== Proteome of single control cells from a human cancer cell line (1 to 277 of 2220) ==

Individual cells from a cultured human cancer cell line were isolated one per well, digested in a small volume and analysed by data-independent acquisition on a mass spectrometer built for very low input. These are the unmodified control cells of an experiment that also profiled a GSTP1 knockout of the same line.

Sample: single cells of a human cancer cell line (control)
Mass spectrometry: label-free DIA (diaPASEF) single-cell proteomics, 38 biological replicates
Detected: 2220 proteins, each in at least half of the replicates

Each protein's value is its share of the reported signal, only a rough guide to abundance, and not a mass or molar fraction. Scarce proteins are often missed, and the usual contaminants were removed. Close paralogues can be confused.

H4C1, Histone H4 [P62805]  31000 ppm
EEF1A1, Elongation factor 1-alpha 1 [P68104]  30000 ppm
ACTB, Actin, cytoplasmic 1 [P60709]  29000 ppm
CYCS, Cytochrome c [P99999]  26000 ppm
H2AC11/H2AC7/H2AC12/…, Histone H2A type 1 [P0C0S8]  25000 ppm
GAPDH, Glyceraldehyde-3-phosphate dehydrogenase [P04406]  23000 ppm
PKM, Pyruvate kinase PKM [P14618]  21000 ppm
PRDX1, Peroxiredoxin-1 [Q06830]  12000 ppm
RAN, GTP-binding nuclear protein Ran [P62826]  12000 ppm
EEF2, Elongation factor 2 [P13639]  11000 ppm
HSP90AB1, Heat shock protein HSP 90-beta [P08238]  8800 ppm
RPS3, Small ribosomal subunit protein uS3 [P23396]  8100 ppm
NCL, Nucleolin [P19338]  7700 ppm
RPS25, Small ribosomal subunit protein eS25 [P62851]  7200 ppm
HSPA1A/HSPA1B, Heat shock 70 kDa protein 1A [P0DMV8]  6400 ppm
EFTUD2, 116 kDa U5 small nuclear ribonucleoprotein component [Q15029]  6200 ppm
CFL1, Cofilin-1 [P23528]  5600 ppm
TUBB4B, Tubulin beta-4B chain [P68371]  4900 ppm
RDX, Radixin [P35241]  4700 ppm
RPS6, Small ribosomal subunit protein eS6 [P62753]  4700 ppm
RPS18, Small ribosomal subunit protein uS13 [P62269]  4700 ppm
H1-4, Histone H1.4 [P10412]  4400 ppm
HSP90AA1, Heat shock protein HSP 90-alpha [P07900]  4300 ppm
RPS14, Small ribosomal subunit protein uS11 [P62263]  4300 ppm
HSPA8, Heat shock cognate 71 kDa protein [P11142]  4200 ppm
RPS15A, Small ribosomal subunit protein uS8 [P62244]  4100 ppm
HNRNPA2B1, Heterogeneous nuclear ribonucleoproteins A2/B1 [P22626]  4000 ppm
ANXA2, Annexin A2 [P07355]  3900 ppm
H2BC12/H2BC12L/H2BC5/…, Histone H2B type 1-K [O60814]  3800 ppm
RPS8, Small ribosomal subunit protein eS8 [P62241]  3700 ppm
SRSF2, Serine/arginine-rich splicing factor 2 [Q01130]  3700 ppm, detected in 37 of 38
RPS27A, Ubiquitin-ribosomal protein eS31 fusion protein [P62979]  3600 ppm, detected in 37 of 38
RPS16, Small ribosomal subunit protein uS9 [P62249]  3600 ppm
RPS19, Small ribosomal subunit protein eS19 [P39019]  3600 ppm
KRT19, Keratin, type I cytoskeletal 19 [P08727]  3500 ppm
UGDH, UDP-glucose 6-dehydrogenase [O60701]  3400 ppm
STIP1, Stress-induced-phosphoprotein 1 [P31948]  3300 ppm
RPL11, Large ribosomal subunit protein uL5 [P62913]  3300 ppm
RPL23A, Large ribosomal subunit protein uL23 [P62750]  3200 ppm
VIM, Vimentin [P08670]  3100 ppm
RPS7, Small ribosomal subunit protein eS7 [P62081]  3100 ppm
SRSF3, Serine/arginine-rich splicing factor 3 [P84103]  3100 ppm
H3C15, Histone H3.2 [Q71DI3]  3000 ppm
NPM1, Nucleophosmin [P06748]  3000 ppm
RPS2, Small ribosomal subunit protein uS5 [P15880]  2900 ppm
ENO1, Alpha-enolase [P06733]  2900 ppm
SRSF1, Serine/arginine-rich splicing factor 1 [Q07955]  2900 ppm
FAU, Ubiquitin-like FUBI-ribosomal protein eS30 fusion protein [P62861]  2900 ppm
EEF1G, Elongation factor 1-gamma [P26641]  2800 ppm
RPS9, Small ribosomal subunit protein uS4 [P46781]  2800 ppm
RPS10, Small ribosomal subunit protein eS10 [P46783]  2700 ppm
PABPC1, Polyadenylate-binding protein 1 [P11940]  2700 ppm
PA2G4, Proliferation-associated protein 2G4 [Q9UQ80]  2700 ppm
DSP, Desmoplakin [P15924]  2700 ppm
SRSF6, Serine/arginine-rich splicing factor 6 [Q13247]  2700 ppm
RACK1, Small ribosomal subunit protein RACK1 [P63244]  2700 ppm
S100A6, Protein S100-A6 [P06703]  2600 ppm, detected in 37 of 38
OLA1, Obg-like ATPase 1 [Q9NTK5]  2600 ppm
EIF4A1, Eukaryotic initiation factor 4A-I [P60842]  2500 ppm
RPL13, Large ribosomal subunit protein eL13 [P26373]  2500 ppm
MSN, Moesin [P26038]  2500 ppm
RPS4X, Small ribosomal subunit protein eS4, X isoform [P62701]  2500 ppm
DDX3X, ATP-dependent RNA helicase DDX3X [O00571]  2500 ppm
EZR, Ezrin [P15311]  2500 ppm
LDHB, L-lactate dehydrogenase B chain [P07195]  2500 ppm
HNRNPA1L2, Heterogeneous nuclear ribonucleoprotein A1-like 2 [Q32P51]  2400 ppm
RPS20, Small ribosomal subunit protein uS10 [P60866]  2400 ppm
RPL26L1, Ribosomal protein uL24-like [Q9UNX3]  2400 ppm
RPL23, Large ribosomal subunit protein uL14 [P62829]  2400 ppm
PTMA, Prothymosin alpha [P06454]  2400 ppm
DDX17, Probable ATP-dependent RNA helicase DDX17 [Q92841]  2400 ppm
RPL35, Large ribosomal subunit protein uL29 [P42766]  2300 ppm, detected in 37 of 38
EIF1AY/EIF1AX, Eukaryotic translation initiation factor 1A, Y-chromosomal [O14602]  2300 ppm, detected in 37 of 38
SNRPD2, Small nuclear ribonucleoprotein Sm D2 [P62316]  2300 ppm, detected in 37 of 38
TUBA1B/TUBA1C, Tubulin alpha-1B chain [P68363]  2200 ppm
ABCE1, ATP-binding cassette sub-family E member 1 [P61221]  2000 ppm
RPL31, Large ribosomal subunit protein eL31 [P62899]  2000 ppm
RPL27, Large ribosomal subunit protein eL27 [P61353]  2000 ppm, detected in 37 of 38
HNRNPK, Heterogeneous nuclear ribonucleoprotein K [P61978]  2000 ppm
HSPD1, 60 kDa heat shock protein, mitochondrial [P10809]  2000 ppm
RPS3A, Small ribosomal subunit protein eS1 [P61247]  2000 ppm
TUBB, Tubulin beta chain [P07437]  2000 ppm
SRSF7, Serine/arginine-rich splicing factor 7 [Q16629]  1900 ppm
RPS13, Small ribosomal subunit protein uS15 [P62277]  1900 ppm
RPL27A, Large ribosomal subunit protein uL15 [P46776]  1900 ppm
PRDX4, Peroxiredoxin-4 [Q13162]  1900 ppm, detected in 24 of 38
RPS26, Small ribosomal subunit protein eS26 [P62854]  1900 ppm, detected in 36 of 38
CCT8, T-complex protein 1 subunit theta [P50990]  1900 ppm
RPL7A, Large ribosomal subunit protein eL8 [P62424]  1900 ppm
NUDC, Nuclear migration protein nudC [Q9Y266]  1900 ppm
PHGDH, D-3-phosphoglycerate dehydrogenase [O43175]  1800 ppm
RPL8, Large ribosomal subunit protein uL2 [P62917]  1800 ppm
PPIB, Peptidyl-prolyl cis-trans isomerase B [P23284]  1800 ppm
PRDX2, Peroxiredoxin-2 [P32119]  1800 ppm
RPL6, Large ribosomal subunit protein eL6 [Q02878]  1700 ppm
TUBB2A, Tubulin beta-2A chain [Q13885]  1700 ppm
ARF1, ADP-ribosylation factor 1 [P84077]  1700 ppm
RPL38, Large ribosomal subunit protein eL38 [P63173]  1700 ppm
RPL10A, Large ribosomal subunit protein uL1 [P62906]  1700 ppm
FUS, RNA-binding protein FUS [P35637]  1700 ppm
EEF1D, Elongation factor 1-delta [P29692]  1700 ppm
ARPC4, Actin-related protein 2/3 complex subunit 4 [P59998]  1600 ppm, detected in 37 of 38
HNRNPU, Heterogeneous nuclear ribonucleoprotein U [Q00839]  1600 ppm
EDF1, Endothelial differentiation-related factor 1 [O60869]  1600 ppm, detected in 36 of 38
ALDOA, Fructose-bisphosphate aldolase A [P04075]  1600 ppm
HMGA1, High mobility group protein HMG-I/HMG-Y [P17096]  1500 ppm
SUB1, Activated RNA polymerase II transcriptional coactivator p15 [P53999]  1500 ppm, detected in 36 of 38
RPL12, Large ribosomal subunit protein uL11 [P30050]  1500 ppm
RPS23, Small ribosomal subunit protein uS12 [P62266]  1500 ppm
EIF3H, Eukaryotic translation initiation factor 3 subunit H [O15372]  1500 ppm
TCEA1, Transcription elongation factor A protein 1 [P23193]  1500 ppm
RPL28, Large ribosomal subunit protein eL28 [P46779]  1500 ppm
RPL22, Large ribosomal subunit protein eL22 [P35268]  1400 ppm, detected in 36 of 38
TMA7, Translation machinery-associated protein 7 [Q9Y2S6]  1400 ppm
RPL4, Large ribosomal subunit protein uL4 [P36578]  1400 ppm
ATP5F1A, ATP synthase F(1) complex subunit alpha, mitochondrial [P25705]  1400 ppm
EEF1B2, Elongation factor 1-beta [P24534]  1400 ppm
ACTR2, Actin-related protein 2 [P61160]  1400 ppm
CCT6A, T-complex protein 1 subunit zeta [P40227]  1400 ppm
DDX39A, ATP-dependent RNA helicase DDX39A [O00148]  1400 ppm
RPLP2, Large ribosomal subunit protein P2 [P05387]  1400 ppm
FABP5, Fatty acid-binding protein 5 [Q01469]  1300 ppm
RPL24, Large ribosomal subunit protein eL24 [P83731]  1300 ppm, detected in 36 of 38
ATP5F1B, ATP synthase F(1) complex subunit beta, mitochondrial [P06576]  1300 ppm
FLNA, Filamin-A [P21333]  1300 ppm
HMGB1, High mobility group protein B1 [P09429]  1300 ppm
EIF5A, Eukaryotic translation initiation factor 5A-1 [P63241]  1300 ppm
RPL34, Large ribosomal subunit protein eL34 [P49207]  1300 ppm
RPS24, Small ribosomal subunit protein eS24 [P62847]  1300 ppm
MYH9, Myosin-9 [P35579]  1300 ppm
YWHAB, 14-3-3 protein beta/alpha [P31946]  1300 ppm
CCT3, T-complex protein 1 subunit gamma [P49368]  1300 ppm
TCP1, T-complex protein 1 subunit alpha [P17987]  1300 ppm
RPS11, Small ribosomal subunit protein uS17 [P62280]  1300 ppm
HSPA9, Stress-70 protein, mitochondrial [P38646]  1300 ppm
BZW1, eIF5-mimic protein 2 [Q7L1Q6]  1300 ppm
MIF, Macrophage migration inhibitory factor [P14174]  1200 ppm
CCT7, T-complex protein 1 subunit eta [Q99832]  1200 ppm
HNRNPA3, Heterogeneous nuclear ribonucleoprotein A3 [P51991]  1200 ppm
PSMC3, 26S proteasome regulatory subunit 6A [P17980]  1200 ppm
API5, Apoptosis inhibitor 5 [Q9BZZ5]  1200 ppm
TXN, Thioredoxin [P10599]  1200 ppm, detected in 37 of 38
PFN1, Profilin-1 [P07737]  1200 ppm
APEX1, DNA repair nuclease/redox regulator APEX1 [P27695]  1200 ppm
RPS28, Small ribosomal subunit protein eS28 [P62857]  1200 ppm, detected in 37 of 38
RPS5, Small ribosomal subunit protein uS7 [P46782]  1200 ppm
TARS1, Threonine--tRNA ligase 1, cytoplasmic [P26639]  1200 ppm
YARS1, Tyrosine--tRNA ligase, cytoplasmic [P54577]  1100 ppm
PDAP1, 28 kDa heat- and acid-stable phosphoprotein [Q13442]  1100 ppm
YWHAE, 14-3-3 protein epsilon [P62258]  1100 ppm
RPL35A, Large ribosomal subunit protein eL33 [P18077]  1100 ppm
HDGF, Hepatoma-derived growth factor [P51858]  1100 ppm
HNRNPDL, Heterogeneous nuclear ribonucleoprotein D-like [O14979]  1100 ppm, detected in 37 of 38
MYL12B/MYL12A, Myosin regulatory light chain 12B [O14950]  1100 ppm
DDX5, Probable ATP-dependent RNA helicase DDX5 [P17844]  1100 ppm
CCT4, T-complex protein 1 subunit delta [P50991]  1100 ppm
CORO1C, Coronin-1C [Q9ULV4]  1100 ppm
RPS12, Small ribosomal subunit protein eS12 [P25398]  1100 ppm
AHNAK, Neuroblast differentiation-associated protein AHNAK [Q09666]  1100 ppm
NACA, Nascent polypeptide-associated complex subunit alpha, muscle-specific form [E9PAV3]  1100 ppm
EIF5, Eukaryotic translation initiation factor 5 [P55010]  1100 ppm
EIF3G, Eukaryotic translation initiation factor 3 subunit G [O75821]  1100 ppm
KRT20, Keratin, type I cytoskeletal 20 [P35900]  1100 ppm, detected in 37 of 38
LGALS7, Galectin-7 [P47929]  1100 ppm, detected in 36 of 38
SLC25A5, ADP/ATP translocase 2 [P05141]  1100 ppm
RPL15, Large ribosomal subunit protein eL15 [P61313]  1100 ppm
MAPRE1, Microtubule-associated protein RP/EB family member 1 [Q15691]  1100 ppm
RPL7, Large ribosomal subunit protein uL30 [P18124]  1100 ppm
RPL17, Large ribosomal subunit protein uL22 [P18621]  1000 ppm
DHX15, ATP-dependent RNA helicase DHX15 [O43143]  1000 ppm
SBDS, Ribosome maturation protein SBDS [Q9Y3A5]  1000 ppm
RAB8A, Ras-related protein Rab-8A [P61006]  1000 ppm, detected in 37 of 38
HNRNPD, Heterogeneous nuclear ribonucleoprotein D0 [Q14103]  1000 ppm
NME2, Nucleoside diphosphate kinase B [P22392]  1000 ppm
SNRPD3, Small nuclear ribonucleoprotein Sm D3 [P62318]  1000 ppm, detected in 37 of 38
CDK1, Cyclin-dependent kinase 1 [P06493]  990 ppm
SNRPD1, Small nuclear ribonucleoprotein Sm D1 [P62314]  980 ppm, detected in 37 of 38
IMPDH2, Inosine-5'-monophosphate dehydrogenase 2 [P12268]  970 ppm
SSRP1, FACT complex subunit SSRP1 [Q08945]  940 ppm
PRDX6, Peroxiredoxin-6 [P30041]  940 ppm
CFL2, Cofilin-2 [Q9Y281]  940 ppm
CHORDC1, Cysteine and histidine-rich domain-containing protein 1 [Q9UHD1]  930 ppm
RPLP0, Large ribosomal subunit protein uL10 [P05388]  930 ppm
SNRPB, Small nuclear ribonucleoprotein-associated proteins B and B' [P14678]  930 ppm, detected in 37 of 38
SERBP1, SERPINE1 mRNA-binding protein 1 [Q8NC51]  930 ppm
CCT2, T-complex protein 1 subunit beta [P78371]  920 ppm
HARS1, Histidine--tRNA ligase, cytoplasmic [P12081]  920 ppm
ARPC2, Actin-related protein 2/3 complex subunit 2 [O15144]  920 ppm
MAPK1, Mitogen-activated protein kinase 1 [P28482]  920 ppm
GSPT1, Eukaryotic peptide chain release factor GTP-binding subunit ERF3A [P15170]  910 ppm
TAGLN2, Transgelin-2 [P37802]  910 ppm
PCBP2, Poly(rC)-binding protein 2 [Q15366]  890 ppm
YBX3, Y-box-binding protein 3 [P16989]  880 ppm
EIF2S1, Eukaryotic translation initiation factor 2 subunit 1 [P05198]  860 ppm
BZW2, eIF5-mimic protein 1 [Q9Y6E2]  860 ppm
H2AZ1/H2AZ2, Histone H2A.Z [P0C0S5]  860 ppm
LDHA, L-lactate dehydrogenase A chain [P00338]  860 ppm
DDX1, ATP-dependent RNA helicase DDX1 [Q92499]  860 ppm
FBL, rRNA 2'-O-methyltransferase fibrillarin [P22087]  850 ppm
RPL9, Large ribosomal subunit protein uL6 [P32969]  850 ppm
EIF3CL/EIF3C, Eukaryotic translation initiation factor 3 subunit C-like protein [B5ME19]  850 ppm
ABCF2, ATP-binding cassette sub-family F member 2 [Q9UG63]  850 ppm
EIF4B, Eukaryotic translation initiation factor 4B [P23588]  850 ppm
HNRNPR, Heterogeneous nuclear ribonucleoprotein R [O43390]  840 ppm
EIF4H, Eukaryotic translation initiation factor 4H [Q15056]  840 ppm
RPSA, Small ribosomal subunit protein uS2 [P08865]  840 ppm
MYL6, Myosin light polypeptide 6 [P60660]  840 ppm
PABPC4, Polyadenylate-binding protein 4 [Q13310]  840 ppm
RPL30, Large ribosomal subunit protein eL30 [P62888]  830 ppm
SYNCRIP, Heterogeneous nuclear ribonucleoprotein Q [O60506]  830 ppm
PCBP1, Poly(rC)-binding protein 1 [Q15365]  830 ppm
EIF3D, Eukaryotic translation initiation factor 3 subunit D [O15371]  830 ppm
RAB11B, Ras-related protein Rab-11B [Q15907]  810 ppm
LASP1, LIM and SH3 domain protein 1 [Q14847]  810 ppm
DNAJC8, DnaJ homolog subfamily C member 8 [O75937]  800 ppm
HNRNPC, Heterogeneous nuclear ribonucleoproteins C1/C2 [P07910]  800 ppm
CCT5, T-complex protein 1 subunit epsilon [P48643]  800 ppm
SET, Protein SET [Q01105]  800 ppm
SND1, Staphylococcal nuclease domain-containing protein 1 [Q7KZF4]  800 ppm
SUPT16H, FACT complex subunit SPT16 [Q9Y5B9]  790 ppm
GFPT1, Glutamine--fructose-6-phosphate aminotransferase [isomerizing] 1 [Q06210]  790 ppm
PPIA, Peptidyl-prolyl cis-trans isomerase A [P62937]  790 ppm
RCC2, Protein RCC2 [Q9P258]  780 ppm
FEN1, Flap endonuclease 1 [P39748]  780 ppm
RPL3, Large ribosomal subunit protein uL3 [P39023]  770 ppm
HSP90B1, Endoplasmin [P14625]  770 ppm
H2BC11/H2BC17/H2BC3/…, Histone H2B type 1-J [P06899]  760 ppm, detected in 36 of 38
CORO1B, Coronin-1B [Q9BR76]  760 ppm, detected in 37 of 38
EIF3F, Eukaryotic translation initiation factor 3 subunit F [O00303]  760 ppm
EIF2S2, Eukaryotic translation initiation factor 2 subunit 2 [P20042]  750 ppm
PHB1, Prohibitin 1 [P35232]  750 ppm
PTBP1, Polypyrimidine tract-binding protein 1 [P26599]  750 ppm
HMGB2, High mobility group protein B2 [P26583]  750 ppm
BUB3, Mitotic checkpoint protein BUB3 [O43684]  750 ppm
UBE2N, Ubiquitin-conjugating enzyme E2 N [P61088]  750 ppm, detected in 37 of 38
CNN3, Calponin-3 [Q15417]  750 ppm
VARS1, Valine--tRNA ligase [P26640]  740 ppm
HSPA5, Endoplasmic reticulum chaperone BiP [P11021]  740 ppm
ST13, Hsc70-interacting protein [P50502]  740 ppm
TUBA4A, Tubulin alpha-4A chain [P68366]  740 ppm
MCM5, DNA replication licensing factor MCM5 [P33992]  740 ppm
HNRNPAB, Heterogeneous nuclear ribonucleoprotein A/B [Q99729]  740 ppm
CAPRIN1, Caprin-1 [Q14444]  730 ppm
ACTR3, Actin-related protein 3 [P61158]  730 ppm
VCP, Transitional endoplasmic reticulum ATPase [P55072]  730 ppm
KRT8, Keratin, type II cytoskeletal 8 [P05787]  730 ppm
TKT, Transketolase [P29401]  720 ppm
CTTN, Src substrate cortactin [Q14247]  720 ppm
FUBP1, Far upstream element-binding protein 1 [Q96AE4]  720 ppm
PAICS, Bifunctional phosphoribosylaminoimidazole carboxylase/phosphoribosylaminoimidazole succinocarboxamide synthetase [P22234]  720 ppm
RUVBL2, RuvB-like 2 [Q9Y230]  710 ppm
KPNA2, Importin subunit alpha-1 [P52292]  710 ppm
RPL36, Large ribosomal subunit protein eL36 [Q9Y3U8]  700 ppm
DNAJB1, DnaJ homolog subfamily B member 1 [P25685]  700 ppm
PDIA3, Protein disulfide-isomerase A3 [P30101]  700 ppm
PSMA4, Proteasome subunit alpha type-4 [P25789]  700 ppm, detected in 37 of 38
UPP1, Uridine phosphorylase 1 [Q16831]  700 ppm
UBXN1, UBX domain-containing protein 1 [Q04323]  700 ppm
HMGB3, High mobility group protein B3 [O15347]  700 ppm
MCM3, DNA replication licensing factor MCM3 [P25205]  700 ppm
RPL5, Large ribosomal subunit protein uL18 [P46777]  690 ppm
CLIC1, Chloride intracellular channel protein 1 [O00299]  690 ppm
RBM8A, RNA-binding protein 8A [Q9Y5S9]  690 ppm
RAP1B, Ras-related protein Rap-1b [P61224]  690 ppm
KHDRBS1, KH domain-containing, RNA-binding, signal transduction-associated protein 1 [Q07666]  680 ppm
PPID, Peptidyl-prolyl cis-trans isomerase D [Q08752]  680 ppm
EIF3I, Eukaryotic translation initiation factor 3 subunit I [Q13347]  670 ppm
MAPK3, Mitogen-activated protein kinase 3 [P27361]  670 ppm
KHSRP, Far upstream element-binding protein 2 [Q92945]  670 ppm
MAP2K3, Dual specificity mitogen-activated protein kinase kinase 3 [P46734]  670 ppm
EIF3B, Eukaryotic translation initiation factor 3 subunit B [P55884]  670 ppm
ANXA5, Annexin A5 [P08758]  660 ppm
MCM2, DNA replication licensing factor MCM2 [P49736]  660 ppm
RPL19, Large ribosomal subunit protein eL19 [P84098]  660 ppm, detected in 26 of 38
AHSA1, Activator of 90 kDa heat shock protein ATPase homolog 1 [O95433]  660 ppm
TUFM, Elongation factor Tu, mitochondrial [P49411]  660 ppm
EPRS1, Bifunctional glutamate/proline--tRNA ligase [P07814]  660 ppm

Histones, translation elongation factors, actin, GAPDH, pyruvate kinase and many small ribosomal subunit proteins lead the list, which is typical of the most abundant proteins in a single proliferating cell. KRT19 and vimentin are both detected, so the line expresses epithelial and mesenchymal intermediate filaments.